camk-1 Ca/CaM-dependent kinase-1, Neurospora crassa

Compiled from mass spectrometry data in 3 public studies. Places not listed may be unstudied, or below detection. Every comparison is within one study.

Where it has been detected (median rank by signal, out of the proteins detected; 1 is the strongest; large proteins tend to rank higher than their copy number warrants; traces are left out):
  mycelium — rank 300 of 3600 (1 study)
  cultured cells — rank 480 of 3200 (2 studies, 400 to 570)
  conidia — rank 710 of 3600 (1 study)